PFKL ATP-dependent 6-phosphofructokinase, Equus caballus [A0A9L0S0F5]

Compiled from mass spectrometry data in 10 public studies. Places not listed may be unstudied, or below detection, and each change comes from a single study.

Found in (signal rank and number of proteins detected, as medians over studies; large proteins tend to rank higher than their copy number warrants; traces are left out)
* articular cartilage | no. 370 of 3000 (1 study)
* myofibroblasts | no. 580 of 3200 (1 study)
* right atrium | no. 680 of 3900 (2 studies, 660 to 700)
* uterine fluid | no. 220 of 360 (1 study)
* synovial fluid | no. 310 of 670 (1 study)
* left atrium | no. 730 of 3100 (3 studies, 700 to 850)
* right ventricle | no. 930 of 4600 (1 study)
* deep digital flexor tendon | no. 880 of 3900 (1 study)
* left ventricle | no. 990 of 3600 (2 studies, 860 to 1100)
* dental pulp | no. 530 of 880 (1 study)
* superficial digital flexor tendon | no. 1200 of 4600 (1 study)
* endometrium | no. 840 of 2000 (1 study)
* common digital extensor tendon | no. 1200 of 3800 (1 study)

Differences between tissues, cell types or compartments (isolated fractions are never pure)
* deep digital flexor tendon vs common digital extensor tendon [Equus caballus]: 1.5× higher (n=19)